# elo-6 (Long chain fatty acid elongase 6), Caenorhabditis elegans

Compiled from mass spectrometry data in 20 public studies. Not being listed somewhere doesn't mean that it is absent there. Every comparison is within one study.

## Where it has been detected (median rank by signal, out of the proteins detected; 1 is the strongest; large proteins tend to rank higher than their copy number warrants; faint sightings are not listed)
- intestine: #320 of 2100 (1 study)
- larva: #570 of 3300 (1 study)
- whole worm: #600 of 1400 (1 study)
- dauer larva: #980 of 3100 (1 study)
- whole body: #1300 of 5100 (6 studies, 650 to 3700)
- whole animal: #1500 of 5500 (2 studies, 910 to 2000)
- whole organism: #1400 of 4100 (4 studies, 280 to 2100)
- L4 larva: #1100 of 1700 (1 study)
- young adult: #2000 of 4900 (1 study)
- gonad: #1800 of 2500 (1 study)

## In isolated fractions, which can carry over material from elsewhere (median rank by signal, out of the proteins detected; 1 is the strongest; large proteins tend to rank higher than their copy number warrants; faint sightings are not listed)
- whole animal, insoluble fraction: #660 of 3900 (1 study)

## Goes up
- L3 larvae (exiting dauer) vs dauer larvae — whole daf-2(e1370) mutant Caenorhabditis elegans larvae — 2.6x (n=3)

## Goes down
- day 6 vs day 0, wild type — insoluble protein aggregates from Caenorhabditis elegans — 3.2x (n=3)
- added Hsp17 vs no added chaperone — soluble fraction of lysate from non-synchronized hsp-17 deletion Caenorhabditis elegans heated at 37 °C — 1.6x (n=4)
- added Sip1 vs no added chaperone — soluble fraction of lysate from non-synchronized hsp-17 deletion Caenorhabditis elegans heated at 37 °C — 2.1x (n=4)
- day 15 vs day 1 of adulthood, wild type — whole adult C. elegans worms — quantified only in WT day 1 (n=4)
- ncl-1 RNAi vs control RNAi at adult day 2 — whole adult Caenorhabditis elegans worms fed E. coli HT115 — 1.5x (n=5)
- adult day 12 vs adult day 2, both control RNAi — whole adult Caenorhabditis elegans worms fed E. coli HT115 — 2.2x (n=5)
- 200 µg/mL silica nanoparticles vs water mock control — whole 4-day-old adult Caenorhabditis elegans EG1285 unc-47p::GFP GABAergic reporter worms — 2.7x (n=6)

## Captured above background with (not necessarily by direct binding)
- SUTU-7::TurboID pull-down vs rab-3 promoter TurboID control pull-down — streptavidin pull-downs from whole-worm lysates of Caenorhabditis elegans — 11x (n=3)
- UV-crosslinked vs non-crosslinked oligo(dT) capture, wild type — oligo(dT) pull-downs from young adult wild-type Caenorhabditis elegans worms — quantified only in WT crosslinked (n=2)

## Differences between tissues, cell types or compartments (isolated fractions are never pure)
- gonad vs intestine, single-worm tissue — Caenorhabditis elegans — 25x lower (n=6)
- gonad vs intestine, tissue pooled from five worms — Caenorhabditis elegans — 98x lower (n=4)
- gonad vs intestine — Caenorhabditis elegans — 160x lower (n=3)